== Gnb4 (Guanine nucleotide-binding protein subunit beta-4), Rattus norvegicus [O35353] ==

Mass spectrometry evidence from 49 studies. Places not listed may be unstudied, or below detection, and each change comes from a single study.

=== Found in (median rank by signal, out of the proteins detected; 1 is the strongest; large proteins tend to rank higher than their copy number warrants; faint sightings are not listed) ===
  INS-1E cells  no. 280 of 10000 (1 study)
  cerebral cortex  no. 790 of 3900 (1 study)
  nucleus accumbens  no. 1000 of 5900 (2 studies, 720 to 1400)
  trigeminal ganglion  no. 1200 of 4800 (1 study)
  skin  no. 480 of 780 (1 study)
  spinal cord  no. 1300 of 5500 (4 studies, 84 to 3200)
  NR8383 cells  no. 1700 of 6000 (1 study)
  lung  no. 1500 of 5100 (3 studies, 1300 to 3200)
  brain  no. 1300 of 3300 (8 studies, middle half 1100 to 1500)
  liver  no. 1700 of 5000 (2 studies, 1100 to 2300)
  medial amygdala  no. 1600 of 4500 (1 study)
  cortical neurons  no. 1500 of 3300 (2 studies, 950 to 2100)
  hippocampus  no. 2000 of 4600 (8 studies, middle half 1900 to 2300)
  frontal cortex  no. 2400 of 5800 (2 studies, 2000 to 2800)
  lateral septum  no. 1900 of 3800 (1 study)
  ovary  no. 1600 of 2400 (1 study)
  oligodendrocyte precursor cells  no. 2000 of 3400 (1 study)
  neocortex  no. 2000 of 3300 (1 study)
  bone marrow mesenchymal stromal cells  no. 3200 of 7300 (1 study)
  medial prefrontal cortex  no. 2600 of 4500 (1 study)
  heart  no. 3000 of 5700 (2 studies, 2800 to 3200)
  cerebellar white matter  no. 3400 of 4900 (1 study)
  neurointermediate lobe of pituitary  no. 4200 of 7400 (2 studies, 3000 to 5300)
  primitive heart tube  no. 5000 of 7100 (1 study)

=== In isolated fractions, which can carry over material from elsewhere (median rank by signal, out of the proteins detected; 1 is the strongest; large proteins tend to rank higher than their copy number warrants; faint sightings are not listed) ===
  INS-1E cells, membranes  no. 200 of 9300 (1 study)
  INS-1E cells, nucleus  no. 210 of 9300 (1 study)
  cultured neurons, membranes  no. 460 of 2300 (1 study)
  INS-1E cells, cytoplasm  no. 1600 of 6800 (1 study)

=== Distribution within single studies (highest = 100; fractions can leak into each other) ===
  brain 100, lung 36, spleen 20
  tumor cell spheroids 100, angiotumoroids 46, microvascular fragment spheroids 34
  fractions of INS-1E cells: nucleus 100, membranes 63, whole 39, cytoplasm 5

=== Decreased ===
  angiotumoroid (tumor cells plus microvascular fragments) vs tumor cell spheroid [angiotumoroids of primary rat breast tumor cells co-cultured with adipose-derived microvascular fragments in low-attachment culture vs spheroids of primary rat breast tumor cells grown in low-attachment culture]: 1.8-fold (n=4)
  7-day myotubes vs undifferentiated myoblasts [membrane-enriched fraction of rat L6 myoblast cell line differentiated into myotubes]: 1.4-fold (n=3)

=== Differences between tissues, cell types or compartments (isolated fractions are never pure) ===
  synaptic vesicle fraction vs synaptosome fraction [Rattus norvegicus brain]: 1.6-fold lower (n=3)
  cytoplasm vs total lysate [Rattus norvegicus INS-1E cells]: 8.9-fold lower (n=3)
  nucleus vs total lysate [Rattus norvegicus INS-1E cells]: 2.4-fold higher (n=3)
  kidney vs lung [Rattus norvegicus]: 8.6-fold lower (n=8, technical repeats)
  liver vs brain [Rattus norvegicus]: 38-fold lower (n=8, technical repeats)